# Pex11 Peroxin 11, Drosophila melanogaster [Q7JZE1]

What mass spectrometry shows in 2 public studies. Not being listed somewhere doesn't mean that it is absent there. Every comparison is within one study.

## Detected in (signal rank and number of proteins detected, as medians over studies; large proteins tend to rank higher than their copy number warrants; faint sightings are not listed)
midgut: #1000 of 2400 (1 study)
S2R+ cells: #1700 of 4200 (1 study)

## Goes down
0 h RPF vs -4 h RPF — midguts of w1118 Drosophila melanogaster animals — 1.5× (n=4)
Fl(2)d knockdown vs lacZ control knockdown — Drosophila S2R+ cells — 1.5× (n=4)